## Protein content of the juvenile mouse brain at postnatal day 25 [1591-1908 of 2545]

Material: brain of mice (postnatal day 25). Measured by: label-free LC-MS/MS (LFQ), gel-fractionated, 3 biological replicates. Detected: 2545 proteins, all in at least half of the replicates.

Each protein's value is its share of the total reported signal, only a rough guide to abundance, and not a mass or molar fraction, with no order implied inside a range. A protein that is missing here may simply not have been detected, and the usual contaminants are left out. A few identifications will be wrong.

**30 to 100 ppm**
• Acsl4
• Arhgap21
• Copg1
• Cox6c
• Fth1
• Map2k4
• Ndufb9
• Pde4b
• Ppp1r7
• Rab6b
• Rhog
• Slc4a7
• Suox
• Vps16

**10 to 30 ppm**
• Abca2
• Abca5
• Abhd12
• Abhd6
• Acaa1a
• Acadm
• Acot13
• Acox1
• Actbl2
• Adam10
• Adcy3
• Adcy8
• Agpat1
• Agpat5
• Agps
• Ak1
• Ak5
• Akt3
• Ankib1
• Anxa11
• Anxa3
• Apbb1
• Apeh
• Aplp2
• Arcn1
• Arf4
• Arhgap23
• Arhgef11
• Armc1
• Armc6
• Arsb
• Ass1
• Atad1
• Atg2b
• Atg7
• Atl3
• Atp1b3
• Atp2c1
• Atp5if1
• Atp6v0c
• Atp8a2
• Auh
• Bcam
• Blvra
• Bmpr2
• Cacna1a
• Cacna1b
• Cacna2d3
• Cacnb1
• Calb1
• Cbs
• Ccdc22
• Cdc37
• Cdc42ep4
• Cdh11
• Cdip1
• Cdv3
• Cers1
• Chat
• Chd4
• Chmp7
• Clcn3
• Clcn4
• Clpx
• Clstn1
• Cntnap5a
• Copb2
• Cops5
• Coq9
• Cpt1c
• Crk
• Crtc1
• Ctps1
• Daam2
• Dars2
• Ddah2
• Ddost
• Ddx3x/D1Pas1
• Dhcr7
• Diaph1
• Diaph2
• Dmtn
• Ebp
• Eci1
• Eif3c
• Eif3l
• Eif4a2
• Eif4g2
• Eipr1
• Emd
• Eml2
• Eml4
• Erc2
• Ermp1
• Esd
• Esyt1
• Etf1
• Exoc6b
• Exoc7
• Fah
• FAM120A
• Fam131b
• Fdps
• Fis1
• Flad1
• Flrt2
• Fmn2
• Folh1
• Fyn
• G3bp2
• Gatb
• Gba1
• Gba2
• Gbe1
• Gcdh
• Gcn1
• Gga1
• Gm6793
• Gna13
• Gnai3
• Golt1b
• Gpx4
• Gramd1b
• Grik2
• Grk6
• Grpel1
• Gtf2i
• Hapln1
• Hccs
• Hecw2
• Hexa
• Hibch
• Hint1
• Hist1h2bp/H2bc12/H2bc4/…
• Hmgcl
• Hmox2
• Hnrnpm
• Hnrnpr
• Hnrnpul2
• Hook3
• Hsd17b12
• Impdh2
• Inf2
• Inpp5j
• Iqsec2
• Iqsec3
• Itfg1
• Itga1
• Itsn2
• Jam3
• Kcnj3
• Kcnq2
• Kctd12
• Kit
• Kpna6
• Ksr1
• L2hgdh
• Lancl1
• Ly6h
• Map1s
• Marchf5
• Mff
• Mfsd6
• Mindy1
• Mindy2
• Mlc1
• Mpp1
• Mras
• Mrtfb
• Mt1
• Mtatp8
• Mtif2
• Mtmr1
• Mtx2
• Mtx3
• Myadm
• Mylk
• Nadk2
• Nae1
• Nampt
• Ncstn
• Ndel1
• Ndrg1
• Ndufs4
• Ndufs6
• Nipa1
• Nisch
• Nlgn4l
• Nmt1
• Nmt2
• Nova2
• Nrbp2
• Ntrk3
• Nucb1
• Nucks1
• Nup214
• Osbpl10
• Pak3
• Pcdh7
• Pcyox1l
• Pcyt2
• Pdk2
• Pdk3
• Pdpk1
• Pdxk
• Pex14
• Pfn1
• Pfn2
• Pgap1
• Pgbd5
• Pip4k2a
• Pitpnb
• Plcd1
• Pmm1
• Ppp1r1b
• Ppp2r5a
• Prkacb
• Prnp
• Prune1
• Psmb6
• Psmc4
• Psmd5
• Psmd7
• Pspc1
• Ptges2
• Qars1
• Rab18
• Rap2a
• Rasa1
• Rgs14
• Ripor1
• Rnf123
• Rnf214
• Rpl11
• Rpl23
• Rpl5
• Rplp0
• Rps20
• Rps3a
• Rpsa
• Ruvbl2
• S1pr1
• Sarnp
• Sec62
• Sec63
• Sel1l
• Selenbp1/Selenbp2
• Sema4d
• Sf3b3
• Sik3
• Slc1a1
• Slc20a2
• Slc24a4
• Snrnp200
• Snta1
• Snx30
• Snx5
• Sorcs3
• Sos1
• Spg7
• Stk32c
• Strap
• Syncrip
• Synrg
• Syt12
• Tagln
• Tardbp
• Tbcb
• Tbcd
• Th
• Them4
• Tiam2
• Timm29
• Tkfc
• Tm9sf2
• Tm9sf3
• Tm9sf4
• Tmed10
• Tmem63b
• Tmem65
• Tmx2
• Tnpo2
• Tomm22
• Tppp3
• Trim3
• Trim32
• Trim9
• Ubap2l
• Ubqln1
• Ubr1
• Usp15
• Usp8
• Vcan
• Vps18
• Vps26a
• Vps33b
• Vti1b
• Wdr48
• Wipi2
• Wnk1
• Zfyve1
• Zw10
• Zyx
• Zzef1